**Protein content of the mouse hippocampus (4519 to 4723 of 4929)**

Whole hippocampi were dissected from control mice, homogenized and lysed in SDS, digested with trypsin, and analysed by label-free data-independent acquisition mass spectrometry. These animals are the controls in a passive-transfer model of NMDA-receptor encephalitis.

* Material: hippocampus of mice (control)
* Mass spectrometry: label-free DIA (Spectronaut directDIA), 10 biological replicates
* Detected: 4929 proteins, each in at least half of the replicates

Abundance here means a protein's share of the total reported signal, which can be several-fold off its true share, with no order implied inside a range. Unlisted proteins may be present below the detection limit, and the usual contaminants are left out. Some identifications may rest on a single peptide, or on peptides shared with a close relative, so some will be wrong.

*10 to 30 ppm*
Gene	Protein id
Abcd2	Q61285
Abl1	P00520
Ace	P09470
Adam9	Q61072
Adcy3	Q8VHH7
Adgrl2	Q8JZZ7
Ahi1	Q8K3E5
Akap1	O08715
Angel2	Q8K1C0
Ankrd13d	Q6PD24
Ankrd63	A2ARS0
Ano10	Q8BH79
Anxa1	P10107
Apoh	Q01339
Arap2	Q8BZ05
Arhgap25	Q8BYW1
Arhgef10	Q8C033
Arih1	Q9Z1K5
Armh3	Q6PD19
Arpp21	Q9DCB4
Atf2	P16951
Atrx	Q61687
Atxn3	Q9CVD2
Aven	Q9D9K3
Bcl11a	Q9QYE3
Bcl7a	Q9CXE2
Bicd1	Q8BR07
Borcs7	Q9CRC6
C4b	P01029
Ca10	P61215
Camta2	Q80Y50
Cast	P51125
Ccdc85c	E9Q6B2
Ccdc9	Q8VC31
Cdc73	Q8JZM7
Cdh6	P97326
Cdk18	Q04899
Cep97	Q9CZ62
Champ1	Q8K327
Clec16a	Q80U30
Clic6	Q8BHB9
Cobll1	Q3UMF0
Cog7	Q3UM29
Col1a2	Q01149
Cpne9	Q1RLL3
Creld2	Q9CYA0
Cyp51a1	Q8K0C4
Dcaf11	Q91VU6
Dcx	O88809
Dcxr	Q91X52
Dennd5a	Q6PAL8
Depdc5	P61460
Dpy19l1	A6X919
Elapor2	Q3UZV7
Enpep	P16406
Epb41	P48193
Epg5	Q80TA9
Eps8l1	Q8R5F8
Erbin	Q80TH2
Fads1	Q920L1
Fam110b	Q8C739
Fam185a	Q7TPD2
Fhip2a	Q8CDM8
Frmd4a	Q8BIE6
Gale	Q8R059
Gfm2	Q8R2Q4
Gigyf1	Q99MR1
Glcci1	Q8K3I9
Golga5	Q9QYE6
Gprasp1	Q5U4C1
Gramd4	Q8CB44
Grb14	Q9JLM9
Gucy1a1	Q9ERL9
Hacl1	Q9QXE0
Hbs1l	Q69ZS7
Hdac5	Q9Z2V6
Hdhd5	Q91WM2
Hecw1	Q8K4P8
Herc4	Q6PAV2
Hmgn5	Q9JL35
Hmox1	P14901
Hsd17b7	O88736
Icam1	P13597
Ifit3	Q64345
Ip6k1	Q6PD10
Itgb2	P11835
Kcnj13	P86046
Klc4	Q9DBS5
Kndc1	Q0KK55
Lama4	P97927
Lama5	Q61001
Larp4b	Q6A0A2
Lmtk2	Q3TYD6
Lrba	Q9ESE1
Lrch2	Q3UMG5
Lrrc8b	Q5DU41
Lrsam1	Q80ZI6
Mad1l1	Q9WTX8
Magi3	Q9EQJ9
Map3k5	O35099
Map9	Q3TRR0
Mapk14	P47811
Mast4	Q811L6
Mcub	Q810S1
Mlip	Q5FW52
Mob2	Q8VI63
Mrfap1	Q9CQL7
Mrpl33	Q9CQP0
Mrpl38	Q8K2M0
Mrps24	Q9CQV5
Mrtfa	Q8K4J6
Mtmr3	Q8K296
Mtr	A6H5Y3
Mtrex	Q9CZU3
Myl4	P09541
Naa38	Q9D2U5
Nars2	Q8BGV0
Nat10	Q8K224
Nav3	Q80TN7
Ncor2	Q9WU42
Nhlrc3	Q8CCH2
Nhsl1	Q8CAF4
Ntng1	Q8R4G0
Nufip2	Q5F2E7
Nup133	Q8R0G9
Nup85	Q8R480
Nyap2	Q8BM65
Ogfod1	Q3U0K8
Osbpl11	Q8CI95
Osbpl9	A2A8Z1
Pard6a	Q9Z101
Pcdh19	Q80TF3
Pcyt1a	P49586
Pex14	Q9R0A0
Phlda3	Q9WV95
Pikfyve	Q9Z1T6
Plin4	O88492
Plrg1	Q922V4
Pltp	P55065
Plxdc2	Q9DC11
Pogz	Q8BZH4
Ppp1r37	Q8BKR5
Ppp1r8	Q8R3G1
Prkag1	O54950
Prmt3	Q922H1
Prrc2b	Q7TPM1
Psmb8	P28063
Pum1	Q80U78
Pycard	Q9EPB4
Pygl	Q9ET01
Ranbp10	Q6VN19
Raver1	Q9CW46
Rims4	P60191
Rnf31	Q924T7
Rock1	P70335
Rps6ka2	Q9WUT3
S100a8	P27005
S1pr5	Q91X56
Sart1	Q9Z315
Sdk2	Q6V4S5
Sema4a	Q62178
Serpina1a	P07758
Serpina3n	Q91WP6
Sez6	Q7TSK2
Slc24a3	Q99PD7
Slc4a2	P13808
Slitrk1	Q810C1
Smad3	Q8BUN5
Smchd1	Q6P5D8
Smyd3	Q9CWR2
Sphk2	Q9JIA7
Spryd7	Q3TFQ1
Srek1	Q8BZX4
Stag1	Q9D3E6
Stat3	P42227
Stt3a	P46978
Stx18	Q8VDS8
Sun2	Q8BJS4
Tapbp	Q9R233
Tcf4	Q60722
Tenm1	Q9WTS4
Tfcp2	Q9ERA0
Tgoln1/Tgoln2	Q62313
Thnsl2	Q80W22
Thoc6	Q5U4D9
Tmem70	Q921N7
Tor2a	Q8R1J9
Trafd1	Q3UDK1
Trim33	Q99PP7
Trpc4	Q9QUQ5
Tspan14	Q8QZY6
Ttc38	A3KMP2
Tubgcp2	Q921G8
U2surp	Q6NV83
Ulk3	Q3U3Q1
Usp8	Q80U87
Vps37b	Q8R0J7
Washc3	Q9CR27
Ybx3	Q9JKB3
Zbtb20	Q8K0L9
Zc3h11a	Q6NZF1
Zc3h18	Q0P678
Zc3h4	Q6ZPZ3
Zng1	Q8VEH6
Zyg11b	Q3UFS0